Protein composition of HDL isolated from blood plasma of healthy adult humans

High-density lipoprotein (HDL) was isolated from EDTA plasma by stepwise potassium bromide density-gradient ultracentrifugation and analysed by label-free nanoLC-MS/MS. The donors were healthy adults being evaluated as living kidney donors, who served as controls in a study of HDL from non-diabetic hemodialysis patients. HDL particles carry apolipoproteins and enzymes for cholesterol transport, along with a variety of proteins involved in inflammation, complement and protease inhibition.

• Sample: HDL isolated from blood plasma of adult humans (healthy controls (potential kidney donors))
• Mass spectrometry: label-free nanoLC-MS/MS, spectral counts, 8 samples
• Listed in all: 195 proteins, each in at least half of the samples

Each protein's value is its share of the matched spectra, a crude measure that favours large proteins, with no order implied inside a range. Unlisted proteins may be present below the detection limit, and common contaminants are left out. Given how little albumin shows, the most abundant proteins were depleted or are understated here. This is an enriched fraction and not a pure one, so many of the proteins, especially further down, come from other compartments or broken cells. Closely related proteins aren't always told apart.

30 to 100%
• APOA1 (Apolipoprotein A-I) | known location: secreted

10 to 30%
• ALB (Albumin) | known location: secreted

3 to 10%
• APOA2 (Apolipoprotein A-II) | known location: secreted
• APOB (Apolipoprotein B-100) | known location: cytoplasm and secreted

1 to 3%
• APOA4 (Apolipoprotein A-IV) | known location: secreted
• APOC1 (Apolipoprotein C-I) | known location: secreted
• APOC3 (Apolipoprotein C-III) | known location: secreted
• APOD (Apolipoprotein D) | known location: secreted
• APOE (Apolipoprotein E) | known location: secreted and extracellular space
• C3 (Complement C3) | known location: secreted and cell surface
• C4B (Complement C4-B) | known location: secreted and synapse
• LPA (Apolipoprotein(a))
• PON1 (Serum paraoxonase/arylesterase 1) | known location: secreted and extracellular space
• SERPINA1 (Alpha-1-antitrypsin) | known location: secreted and endoplasmic reticulum

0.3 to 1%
• AGT (Angiotensinogen) | known location: secreted
• AHSG (Alpha-2-HS-glycoprotein) | known location: secreted
• APOC2 (Apolipoprotein C-II) | known location: secreted
• APOH (Beta-2-glycoprotein 1) | known location: secreted
• APOL1 (Apolipoprotein L1) | known location: secreted
• APOM (Apolipoprotein M) | known location: secreted
• CLU (Clusterin) | known location: secreted and cytoplasm
• CNDP1 (Beta-Ala-His dipeptidase) | known location: secreted
• GC (Vitamin D-binding protein) | known location: secreted
• HPR (Haptoglobin-related protein) | known location: secreted
• IGKC (Immunoglobulin kappa constant) | known location: secreted and cell membrane
• LCAT (Phosphatidylcholine-sterol acyltransferase) | known location: secreted
• P0DOX5 (Immunoglobulin gamma-1 heavy chain) | known location: secreted and cell membrane
• PCYOX1 (Prenylcysteine oxidase 1) | known location: lysosome
• PLTP (Phospholipid transfer protein) | known location: secreted and nucleus
• PON3 (Serum paraoxonase/lactonase 3) | known location: secreted and extracellular space
• SAA1 (Serum amyloid A-1 protein) | known location: secreted
• SAA2 (Serum amyloid A-2 protein) | known location: secreted
• SAA4 (Serum amyloid A-4 protein) | known location: secreted
• TF (Serotransferrin) | known location: secreted
• TTR (Transthyretin) | known location: secreted and cytoplasm

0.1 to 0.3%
• A1BG (Alpha-1B-glycoprotein) | known location: secreted
• ACTN1 (Alpha-actinin-1) | known location: cytoplasm and cytoskeleton
• AMBP (Protein AMBP) | known location: secreted and endoplasmic reticulum
• ANTXR2 (Anthrax toxin receptor 2) | known location: cell membrane and endoplasmic reticulum
• APOC4 (Apolipoprotein C-IV) | known location: secreted
• APOF (Apolipoprotein F) | known location: secreted
• AZGP1 (Zinc-alpha-2-glycoprotein) | known location: secreted
• C9 (Complement component C9) | known location: secreted and target cell membrane
• CAMP (Cathelicidin antimicrobial peptide) | known location: secreted and vesicle
• CETP (Cholesteryl ester transfer protein) | known location: secreted
• FGA (Fibrinogen alpha chain) | known location: secreted
• FGB (Fibrinogen beta chain) | known location: secreted
• FGG (Fibrinogen gamma chain) | known location: secreted
• GSN (Gelsolin) | known location: cytoplasm and cytoskeleton
• HBA1 (Hemoglobin subunit alpha)
• HBB (Hemoglobin subunit beta)
• HPX (Hemopexin) | known location: secreted
• IGHA1 (Immunoglobulin heavy constant alpha 1) | known location: secreted and cell membrane
• KRTDAP (Keratinocyte differentiation-associated protein) | known location: secreted
• ORM1 (Alpha-1-acid glycoprotein 1) | known location: secreted
• ORM2 (Alpha-1-acid glycoprotein 2) | known location: secreted
• PF4 (Platelet factor 4) | known location: secreted
• PFN1 (Profilin-1) | known location: cytoplasm and cytoskeleton
• PLA2G7 (Platelet-activating factor acetylhydrolase) | known location: secreted and extracellular space
• PPBP (Platelet basic protein) | known location: secreted
• RAP1B (Ras-related protein Rap-1b) | known location: cell membrane and cytoplasm
• RBP4 (Retinol-binding protein 4) | known location: secreted
• SERPINA3 (Alpha-1-antichymotrypsin) | known location: secreted
• SERPINC1 (Antithrombin-III) | known location: secreted and extracellular space
• SERPINF1 (Pigment epithelium-derived factor) | known location: secreted and melanosome
• SERPINF2 (Alpha-2-antiplasmin) | known location: secreted
• SERPING1 (Plasma protease C1 inhibitor) | known location: secreted
• SFTPB (Pulmonary surfactant-associated protein B) | known location: secreted and extracellular space
• THBS1 (Thrombospondin-1) | known location: secreted and cell surface
• TMSB4X (Thymosin beta-4) | known location: cytoplasm and cytoskeleton
• TUBA4A (Tubulin alpha-4A chain) | known location: cytoplasm and cytoskeleton
• TUBB1 (Tubulin beta-1 chain) | known location: cytoplasm and cytoskeleton
• VCL (Vinculin) | known location: cell membrane and cell junction
• VTN (Vitronectin) | known location: secreted and extracellular space
• YWHAZ (14-3-3 protein zeta/delta) | known location: cytoplasm and melanosome

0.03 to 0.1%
• A2M (Alpha-2-macroglobulin) | known location: secreted
• ACTA1 (Actin, alpha skeletal muscle) | known location: cytoplasm and cytoskeleton
• AFM (Afamin) | known location: secreted
• ANPEP (Aminopeptidase N) | known location: cell membrane
• APOA5 (Apolipoprotein A-V) | known location: secreted and early endosome
• ATP2A3 (Sarcoplasmic/endoplasmic reticulum calcium ATPase 3) | known location: nucleus and endoplasmic reticulum
• B2M (Beta-2-microglobulin) | known location: secreted and cell surface
• BPIFB1 (BPI fold-containing family B member 1) | known location: secreted
• C3orf85 (Uncharacterized protein C3orf85)
• C4A (Complement C4-A) | known location: secreted and synapse
• CA1 (Carbonic anhydrase 1) | known location: cytoplasm
• CD36 (Platelet glycoprotein 4) | known location: cell membrane and membrane raft
• CD9 (CD9 antigen) | known location: cell membrane and membrane
• CFD (Complement factor D) | known location: secreted
• CFL1 (Cofilin-1) | known location: nucleus and cytoplasm
• CST3 (Cystatin-C) | known location: secreted
• ENO1 (Alpha-enolase) | known location: cytoplasm and cell membrane
• F13A1 (Coagulation factor XIII A chain) | known location: cytoplasm and secreted
• FERMT3 (Fermitin family homolog 3) | known location: cell projection and podosome
• GAPDH (Glyceraldehyde-3-phosphate dehydrogenase) | known location: cytoplasm and cytosol
• GP1BA (Platelet glycoprotein Ib alpha chain) | known location: membrane
• GP1BB (Platelet glycoprotein Ib beta chain) | known location: membrane
• GPLD1 (Phosphatidylinositol-glycan-specific phospholipase D) | known location: secreted
• HLA-A (HLA class I histocompatibility antigen, A alpha chain) | known location: cell membrane and endoplasmic reticulum
• HP (Haptoglobin) | known location: secreted
• HRG (Histidine-rich glycoprotein) | known location: secreted
• HSPA8 (Heat shock cognate 71 kDa protein) | known location: cytoplasm and melanosome
• IGFALS (Insulin-like growth factor-binding protein complex acid labile subunit) | known location: secreted and extracellular space
• IGHG2 (Immunoglobulin heavy constant gamma 2) | known location: secreted and cell membrane
• IGHM (Immunoglobulin heavy constant mu) | known location: secreted and cell membrane
• IGLC2 (Immunoglobulin lambda constant 2) | known location: secreted and cell membrane
• IHH (Indian hedgehog protein) | known location: cell membrane and endoplasmic reticulum
• ILK (Scaffold protein ILK) | known location: cell junction and focal adhesion
• ITGB1 (Integrin beta-1) | known location: cell membrane and cell projection
• KNG1 (Kininogen-1) | known location: secreted and extracellular space
• LBP (Lipopolysaccharide-binding protein) | known location: secreted and cytoplasmic granule membrane
• LDHB (L-lactate dehydrogenase B chain) | known location: cytoplasm and mitochondrion
• LRG1 (Leucine-rich alpha-2-glycoprotein) | known location: secreted
• LYZ (Lysozyme C) | known location: secreted
• MENT (Protein MENT) | known location: secreted
• MMRN2 (Multimerin-2) | known location: secreted and extracellular space
• MYL6 (Myosin light polypeptide 6)
• P0DOX8 (Immunoglobulin lambda-1 light chain) | known location: secreted and cell membrane
• PARVB (Beta-parvin) | known location: cell junction and focal adhesion
• PCSK9 (Proprotein convertase subtilisin/kexin type 9) | known location: cytoplasm and secreted
• PDLIM1 (PDZ and LIM domain protein 1) | known location: cytoplasm and cytoskeleton
• PKM (Pyruvate kinase PKM) | known location: cytoplasm and nucleus
• PPIA (Peptidyl-prolyl cis-trans isomerase A) | known location: cytoplasm and secreted
• PSAP (Prosaposin) | known location: lysosome and secreted
• RAB11B (Ras-related protein Rab-11B) | known location: recycling endosome membrane and cytoplasmic vesicle
• RAB1B (Ras-related protein Rab-1B) | known location: cytoplasm and membrane
• RSU1 (Ras suppressor protein 1)
• SAR1A (Small COPII coat GTPase SAR1A) | known location: endoplasmic reticulum and Golgi
• SCGB3A1 (Secretoglobin family 3A member 1) | known location: secreted
• SELL (L-selectin) | known location: cell membrane
• SERPINA10 (Protein Z-dependent protease inhibitor) | known location: secreted
• SERPIND1 (Heparin cofactor 2)
• SHH (Sonic hedgehog protein) | known location: endoplasmic reticulum and Golgi
• SLC2A2 (Solute carrier family 2, facilitated glucose transporter member 2) | known location: cell membrane
• SLC2A3/SLC2A14 (Solute carrier family 2, facilitated glucose transporter member 3) | known location: cell membrane and perikaryon
• SLC4A1 (Band 3 anion transport protein) | known location: cell membrane and basolateral cell membrane
• STOM (Stomatin) | known location: cell membrane and cytoplasm
• TAGLN2 (Transgelin-2)
• TFPI (Tissue factor pathway inhibitor) | known location: secreted and microsome membrane
• TPM4 (Tropomyosin alpha-4 chain) | known location: cytoplasm and cytoskeleton
• TUBB (Tubulin beta chain) | known location: cytoplasm and cytoskeleton

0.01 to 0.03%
• ABRACL (Costars family protein ABRACL)
• ALDOA (Fructose-bisphosphate aldolase A) | known location: cytoplasm and myofibril
• ANGPTL3 (Angiopoietin-related protein 3) | known location: secreted and cell projection
• APMAP (Adipocyte plasma membrane-associated protein) | known location: membrane
• ARF1 (ADP-ribosylation factor 1) | known location: Golgi and synapse
• ATP5F1B (ATP synthase F(1) complex subunit beta, mitochondrial) | known location: mitochondrion
• CA6 (Carbonic anhydrase 6) | known location: secreted
• CANX (Calnexin) | known location: endoplasmic reticulum and mitochondrion
• CAP1 (Adenylyl cyclase-associated protein 1) | known location: cell membrane
• CAVIN2 (Caveolae-associated protein 2) | known location: cytoplasm and cytosol
• CD248 (Endosialin) | known location: membrane
• CD5L (CD5 antigen-like) | known location: secreted and cytoplasm
• COL18A1 (Collagen alpha-1(XVIII) chain) | known location: secreted and extracellular space
• CP (Ceruloplasmin) | known location: secreted
• DEFA3 (Neutrophil defensin 3) | known location: secreted
• F2 (Prothrombin) | known location: secreted and extracellular space
• FAM177A1 (Protein FAM177A1)
• FGFBP2 (Fibroblast growth factor-binding protein 2) | known location: secreted and extracellular space
• FN1 (Fibronectin) | known location: secreted and extracellular space
• GNAI2 (Guanine nucleotide-binding protein G(i) subunit alpha-2) | known location: cytoplasm and cytoskeleton
• GNB1 (Guanine nucleotide-binding protein G(I)/G(S)/G(T) subunit beta-1)
• GSTO1 (Glutathione S-transferase omega-1) | known location: cytoplasm and cytosol
• GYPA (Glycophorin-A) | known location: cell membrane
• HLA-B (HLA class I histocompatibility antigen, B alpha chain) | known location: cell membrane and endoplasmic reticulum
• HSP90AA1 (Heat shock protein HSP 90-alpha) | known location: nucleus and cytoplasm
• HSP90B1 (Endoplasmin) | known location: endoplasmic reticulum and sarcoplasmic reticulum lumen
• HSPB1 (Heat shock protein beta-1) | known location: cytoplasm and nucleus
• IDH2 (Isocitrate dehydrogenase [NADP], mitochondrial) | known location: mitochondrion
• IGHG3 (Immunoglobulin heavy constant gamma 3) | known location: secreted and cell membrane
• IGKV3D-20 (Immunoglobulin kappa variable 3D-20) | known location: secreted and cell membrane
• INHBC (Inhibin beta C chain) | known location: secreted
• ITIH1 (Inter-alpha-trypsin inhibitor heavy chain H1) | known location: secreted
• ITIH2 (Inter-alpha-trypsin inhibitor heavy chain H2) | known location: secreted
• ITIH4 (Inter-alpha-trypsin inhibitor heavy chain H4) | known location: secreted
• LDHA (L-lactate dehydrogenase A chain) | known location: cytoplasm
• LUM (Lumican) | known location: secreted and extracellular space
• MADCAM1 (Mucosal addressin cell adhesion molecule 1) | known location: membrane
• MMRN1 (Multimerin-1) | known location: secreted
• MSN (Moesin) | known location: cell membrane and cytoplasm
• PGLYRP2 (N-acetylmuramoyl-L-alanine amidase) | known location: secreted and membrane
• PRAP1 (Proline-rich acidic protein 1) | known location: secreted and endoplasmic reticulum
• PRDX6 (Peroxiredoxin-6) | known location: cytoplasm and lysosome
• PROCR (Endothelial protein C receptor) | known location: membrane
• RAB10 (Ras-related protein Rab-10) | known location: cytoplasmic vesicle membrane and Golgi
• RAB27B (Ras-related protein Rab-27B) | known location: membrane and late endosome
• RTN4 (Reticulon-4) | known location: endoplasmic reticulum and cell membrane
• S100A9 (Protein S100-A9) | known location: secreted and cytoplasm
• SELP (P-selectin) | known location: cell membrane
• SERPINA4 (Kallistatin) | known location: secreted
• SERPINA7 (Thyroxine-binding globulin) | known location: secreted
• TUBA1B (Tubulin alpha-1B chain) | known location: cytoplasm and cytoskeleton
• ZYX (Zyxin) | known location: cytoplasm and cytoskeleton

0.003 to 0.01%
• DMKN (Dermokine) | known location: secreted
• SHROOM3 (Protein Shroom3) | known location: cell junction and adherens junction

Values are each protein's share of the sample's spectral counts, not absolute amounts. Apolipoprotein A-I leads the list, and the classic HDL cargo is well represented: apolipoproteins A-II, C-I, C-III, E, A-IV, D and M, paraoxonases 1 and 3, serum amyloid A proteins, LCAT, CETP and phospholipid transfer protein. Apolipoprotein B-100 and apolipoprotein(a) rank high, so some LDL or Lp(a) particles were carried over, and albumin and immunoglobulins are common co-isolating plasma proteins.